LOC100794783 Oleosin, Glycine max [I1N5I8]

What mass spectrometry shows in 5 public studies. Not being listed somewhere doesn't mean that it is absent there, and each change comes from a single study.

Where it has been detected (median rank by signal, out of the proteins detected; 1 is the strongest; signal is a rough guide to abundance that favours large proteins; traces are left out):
* seed — no. 170 of 3500 (1 study)
* tofu — no. 160 of 1300 (1 study)
* tempeh (microbial community with Glycine max) — no. 140 of 1100 (1 study)
* soy milk — no. 90 of 160 (1 study)
* alternative protein food — no. 910 of 4300 (1 study)
* radicle — no. 1800 of 3100 (1 study)